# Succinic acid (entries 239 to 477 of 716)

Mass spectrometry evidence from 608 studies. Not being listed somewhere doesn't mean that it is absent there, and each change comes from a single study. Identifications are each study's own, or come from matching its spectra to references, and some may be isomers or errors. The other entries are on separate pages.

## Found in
- iPSC-derived forebrain neurons (Homo sapiens) | 1 study
- NALM-6 cells (Homo sapiens) | 1 study
- REH cells (Homo sapiens) | 1 study
- MDS-L cells (Homo sapiens) | 1 study
- SEM cells from CNS (Homo sapiens) | 1 study
- glioma stem cells (Homo sapiens) | 1 study
- shoot (Hordeum vulgare) | 1 study
- edible part (Lactuca sativa) | 1 study
- seed (Lens culinaris) | 1 study
- liver (Macaca fascicularis) | 1 study
- hepatic portal vein serum (Macaca fascicularis) | 1 study
- pupa (Megachile rotundata) | 1 study
- brain (Mesocricetus auratus) | 1 study
- cecal contents (Mesocricetus auratus) | 1 study
- cultured cells (Microchloropsis gaditana) | 1 study
- blood plasma (Mirounga angustirostris) | 1 study
- cultured cells (Mortierella alpina) | 1 study
- epididymal white adipose tissue (Mus musculus) | 1 study
- bone marrow (Mus musculus) | 1 study
- hindbrain (Mus musculus) | 1 study
- induced pluripotent stem cells (Mus musculus) | 1 study
- embryonic stem cells (Mus musculus) | 1 study
- feces (Mus musculus with Bacteroides acidifaciens) | 1 study
- feces (Mus musculus with Clostridia) | 1 study
- feces (Mus musculus with Escherichia coli) | 1 study
- NIH-3T3 cells (Mus musculus) | 1 study
- glioblastoma neurospheres (Mus musculus) | 1 study
- spinal cord (Mus musculus) | 1 study
- heart left ventricle (Mus musculus) | 1 study
- cecal contents (Mus musculus with Clostridioides difficile) | 1 study
- cortical astrocytes (Mus musculus) | 1 study
- blood serum (Mus musculus with Pseudomonas aeruginosa) | 1 study
- tumor interstitial fluid (Mus musculus) | 1 study
- blood (Mus musculus) | 1 study
- kidney cortex (Mus musculus) | 1 study
- cecal contents (Mus musculus with Clostridium sporogenes) | 1 study
- feces (Mus musculus with Clostridium sporogenes) | 1 study
- soft tissue sarcoma (Mus musculus) | 1 study
- cecal contents (Mus musculus with Bacteroides thetaiotaomicron with Clostridium sporogenes with Escherichia coli) | 1 study
- cecal contents (Mus musculus with Bacteroides thetaiotaomicron with Clostridium sporogenes with Escherichia coli with Clostridioides difficile) | 1 study
- urine (Mus musculus with Bacteroides thetaiotaomicron with Collinsella aerofaciens with Eubacterium rectale with Parabacteroides distasonis with Edwardsiella tarda) | 1 study
- urine (Mus musculus with Bacteroides thetaiotaomicron with Collinsella aerofaciens with Eubacterium rectale with Parabacteroides distasonis with Edwardsiella tarda with Clostridium sporogenes) | 1 study
- blood plasma (Mus musculus with Plasmodium chabaudi) | 1 study
- podocytes (Mus musculus) | 1 study
- retinal pigment epithelium (Mus musculus) | 1 study
- macrophages (Mus musculus with Homo sapiens) | 1 study
- peritoneal macrophages (Mus musculus with Homo sapiens) | 1 study
- red blood cells (Mus musculus) | 1 study
- duodenum (Mus musculus) | 1 study
- skeletal muscle (tibialis anterior) (Mus musculus) | 1 study
- skeletal muscle (upper arm) (Mus musculus) | 1 study
- 4T1 cells (Mus musculus) | 1 study
- cecum (Mus musculus with Escherichia coli) | 1 study
- hematopoietic stem and progenitor cells (Mus musculus) | 1 study
- activated B cells (Mus musculus) | 1 study
- tumor-infiltrating neutrophils (Mus musculus) | 1 study
- cecum (Mus musculus with microbial community) | 1 study
- intestinal epithelial cells (Mus musculus) | 1 study
- Fh1fl/fl cells (Mus musculus) | 1 study
- Fh1-/- cells (Mus musculus) | 1 study
- kidney epithelial cells (Mus musculus) | 1 study
- subcutaneous adipose tissue (Mus musculus) | 1 study
- mesenchymal stem cells (Mus musculus) | 1 study
- alveolar macrophages (Mus musculus) | 1 study
- tumor-associated myeloid cells (Mus musculus) | 1 study
- blood CD8+ T cells (Mus musculus) | 1 study
- spleen and lymph node CD8+ T cells (Mus musculus) | 1 study
- eye organoids (Mus musculus) | 1 study
- cecal contents (Mus musculus with Eggerthella lenta) | 1 study
- large intestine contents (Mus musculus) | 1 study
- large intestine contents (Mus musculus with Eggerthella lenta) | 1 study
- small intestine contents (Mus musculus with Eggerthella lenta) | 1 study
- dorsal vagal complex (Mus musculus) | 1 study
- choroid plexus (Mus musculus) | 1 study
- peripheral blood mononuclear cells (Mus musculus) | 1 study
- spleen macrophages (Mus musculus) | 1 study
- liver macrophages (Mus musculus) | 1 study
- dorsal root ganglion (Mus musculus) | 1 study
- cultured kidney cells (Mus musculus) | 1 study
- fetal brain (Mus musculus) | 1 study
- fetal heart (Mus musculus) | 1 study
- fetal liver (Mus musculus) | 1 study
- colon contents (Mus musculus) | 1 study
- HY19636 cells (Mus musculus) | 1 study
- MEL cells (Mus musculus) | 1 study
- erythroid progenitor cells (Mus musculus) | 1 study
- brainstem (Mus musculus) | 1 study
- spleen B cells (Mus musculus) | 1 study
- small intestine (Mus musculus) | 1 study
- embryonic liver (Mus musculus) | 1 study
- embryonic cerebrospinal fluid (Mus musculus) | 1 study
- colon mucosa (Mus musculus) | 1 study
- extraocular muscle (Mus musculus) | 1 study
- CAR-T cells (Mus musculus) | 1 study
- CD8 CAR-T cells (Mus musculus) | 1 study
- bladder (Mus musculus) | 1 study
- pancreas (Mus musculus) | 1 study
- thymus (Mus musculus) | 1 study
- tongue (Mus musculus) | 1 study
- peritoneal macrophages (Mus musculus with Salmonella enterica) | 1 study
- white adipose tissue (Mus musculus) | 1 study
- amygdala (Mus musculus) | 1 study
- feces (Mus musculus with Limosilactobacillus reuteri) | 1 study
- bronchoalveolar lavage fluid (Mus musculus) | 1 study
- bone marrow-derived macrophages (Mus musculus with Escherichia coli) | 1 study
- extensor digitorum longus muscle (Mus musculus) | 1 study
- lung tumor-derived cell lines (Mus musculus) | 1 study
- MPNST cell lines (Mus musculus) | 1 study
- natural killer cells (Mus musculus) | 1 study
- astrocytes (Mus musculus) | 1 study
- bone marrow-derived macrophages (Mus musculus with Mycobacterium tuberculosis) | 1 study
- portal vein plasma (Mus musculus) | 1 study
- small cell lung cancer cells (Mus musculus) | 1 study
- T cells (Mus musculus) | 1 study
- splenic Tfh cells (Mus musculus) | 1 study
- cultured cells (Mycobacterium tuberculosis) | 1 study
- leaf (Nicotiana tabacum) | 1 study
- leaf (Nicotiana tabacum with Cucumber mosaic virus) | 1 study
- edible part (Ocimum basilicum) | 1 study
- leaf (Ocimum basilicum) | 1 study
- edible part (Olea europaea) | 1 study
- skeletal muscle (Oryctolagus cuniculus) | 1 study
- leaf (Oryza sativa) | 1 study
- caryopsis (Oryza sativa) | 1 study
- grain (Oryza sativa) | 1 study
- whole plant (Oryza sativa) | 1 study
- rumen fluid (Ovis aries) | 1 study
- leaf (Panicum maximum) | 1 study
- fruit (Phoenix dactylifera) | 1 study
- infected red blood cells (Plasmodium falciparum with Homo sapiens) | 1 study
- leaf (Populus tremula x Populus tremuloides) | 1 study
- cultured cells (Porphyromonas gingivalis) | 1 study
- edible part (Prunus persica) | 1 study
- edible part (Pyrus communis) | 1 study
- acorn (Quercus ilex) | 1 study
- leaf (Quercus ilex) | 1 study
- root (Quercus ilex) | 1 study
- placenta (Rattus norvegicus) | 1 study
- brain (Rattus norvegicus) | 1 study
- amniotic fluid (Rattus norvegicus) | 1 study
- retina (Rattus norvegicus) | 1 study
- H9c2 cells (Rattus norvegicus) | 1 study
- esophageal epithelium (Rattus norvegicus) | 1 study
- gastrocnemius muscle (Rattus norvegicus) | 1 study
- kidney (Rattus norvegicus) | 1 study
- lung (Rattus norvegicus) | 1 study
- brown adipose tissue (Rattus norvegicus) | 1 study
- white adipose tissue (Rattus norvegicus) | 1 study
- cerebral cortex (Rattus norvegicus) | 1 study
- right atrium (Rattus norvegicus) | 1 study
- bone mesenchymal stem cells (Rattus norvegicus) | 1 study
- INS-1 832/13 cells (Rattus norvegicus) | 1 study
- cultured cells (Salmonella enterica subsp. enterica serovar Typhimurium) | 1 study
- ovary (Solanum lycopersicum) | 1 study
- seed (Solanum lycopersicum with Solanum pimpinellifolium) | 1 study
- edible part (Solanum lycopersicum) | 1 study
- fruit (Solanum lycopersicum) | 1 study
- blood plasma (Sorex araneus) | 1 study
- edible part (Spinacia oleracea) | 1 study
- cultured cells (Streptococcus oralis) | 1 study
- feces (Sus scrofa) | 1 study
- feces (Sus scrofa with Escherichia coli) | 1 study
- liver (Sus scrofa) | 1 study
- blood plasma (Sus scrofa) | 1 study
- cultured cells (Symbiodinium microadriaticum) | 1 study
- blood plasma (Tamiasciurus hudsonicus) | 1 study
- root (Thesium chinense) | 1 study
- haustorium (Thesium chinense) | 1 study
- cultured cells (Toxoplasma gondii) | 1 study
- tachyzoites (Toxoplasma gondii) | 1 study
- flag leaf (Triticum aestivum) | 1 study
- cultured cells (Trypanosoma brucei brucei) | 1 study
- seed (Vigna unguiculata) | 1 study
- wine (Vitis vinifera) | 1 study
- tadpole (Xenopus tropicalis) | 1 study
- tail (Xenopus tropicalis) | 1 study
- endosperm (Zea mays) | 1 study
- leaf (Zea mays with Cochliobolus heterostrophus) | 1 study
- edible part (Zea mays) | 1 study
- gut (microbial community with Mus musculus) | 1 study
- small intestine contents (microbial community with Mus musculus) | 1 study
- cecal contents (microbial community with Mus musculus) | 1 study
- stromatolite mat (microbial community) | 1 study
- dental plaque (microbial community with Homo sapiens) | 1 study
- sea ice (microbial community) | 1 study
- cultured cells (microbial community) | 1 study
- oceanic water column (microbial community) | 1 study

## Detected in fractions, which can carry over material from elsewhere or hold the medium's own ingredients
- culture medium (Homo sapiens) | 3 studies
- cultured cells, culture medium (Escherichia coli) | 2 studies
- skeletal muscle, mitochondrial matrix (Mus musculus) | 2 studies
- skeletal muscle, extramitochondrial buffer (Mus musculus) | 2 studies
- HL-1 cells, culture medium (Mus musculus) | 2 studies
- culture medium (Mus musculus) | 2 studies
- cultured cells, culture medium (Acinetobacter johnsonii) | 1 study
- cultured cells, culture medium (Acinetobacter radioresistens) | 1 study
- cultured cells, culture medium (Acutalibacter muris) | 1 study
- cultured cells, culture medium (Akkermansia muciniphila) | 1 study
- egg, polar extract (Apis mellifera) | 1 study
- leaf, apoplastic fluid (Arabidopsis thaliana) | 1 study
- cultured cells, culture medium (Bacteroides caecimuris) | 1 study
- cultured cells, culture medium (Bifidobacterium animalis) | 1 study
- cultured cells, culture medium (Blautia coccoides) | 1 study
- cultured cells, culture medium (Clostridium innocuum) | 1 study
- cultured cells, culture medium (Eggerthella lenta) | 1 study
- cultured cells, culture medium (Enterococcus faecalis) | 1 study
- LNCaP cells, culture medium (Homo sapiens) | 1 study
- oral keratinocytes, culture medium (Homo sapiens) | 1 study
- breast milk, fat fraction (Homo sapiens) | 1 study
- breast milk, skim fraction (Homo sapiens) | 1 study
- DIPG cells, culture medium (Homo sapiens) | 1 study
- cardiac fibroblasts, culture medium (Homo sapiens) | 1 study
- induced neural stem cells, culture medium (Homo sapiens) | 1 study
- BT-474 cells, culture medium (Homo sapiens) | 1 study
- CAR-T cells, culture medium (Homo sapiens) | 1 study
- erythrocyte culture medium, culture medium (Homo sapiens) | 1 study
- erythrocyte culture medium, culture medium (Homo sapiens with Babesia divergens) | 1 study
- cultured cells, culture medium (Limosilactobacillus reuteri) | 1 study
- cultured cells, culture medium (Muribaculum intestinale) | 1 study
- skeletal muscle, mitochondria (Mus musculus) | 1 study
- C2C12 myotubes, culture medium (Mus musculus) | 1 study
- cortical astrocytes, culture medium (Mus musculus) | 1 study
- heart interstitial fluid, interstitial fluid (Mus musculus) | 1 study
- kidney interstitial fluid, interstitial fluid (Mus musculus) | 1 study
- liver interstitial fluid, interstitial fluid (Mus musculus) | 1 study
- lung interstitial fluid, interstitial fluid (Mus musculus) | 1 study
- mesenchymal stem cells, mitochondria (Mus musculus) | 1 study
- brain, tissue homogenate supernatant (Mus musculus with Staphylococcus aureus) | 1 study
- galea, tissue homogenate supernatant (Mus musculus with Staphylococcus aureus) | 1 study
- periprosthetic tissue, tissue homogenate supernatant (Mus musculus with Staphylococcus aureus) | 1 study
- cultured cells, culture medium (Streptococcus mutans) | 1 study
- HEC-1-A cells, culture medium (Streptococcus pyogenes with Homo sapiens) | 1 study
- cultured cells, culture medium (Turicimonas muris) | 1 study
- cultured cells, culture medium (Veillonella parvula) | 1 study
- feces, extracellular vesicles (microbial community with Homo sapiens) | 1 study
- reactor water, culture medium (microbial community) | 1 study

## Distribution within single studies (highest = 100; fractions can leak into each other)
- Quercus ilex: root 100, leaf 90, acorn 47
- Mus musculus: heart 100, liver 80, kidney 73, lung 8
- Mus musculus: heart interstitial fluid interstitial fluid 100, lung interstitial fluid interstitial fluid 27, kidney interstitial fluid interstitial fluid 25, liver interstitial fluid interstitial fluid 6

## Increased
- antimycin and myxothiazol (24 h) vs ethanol vehicle, in wild-type cells — human 143B osteosarcoma cells — 17-fold (n=3)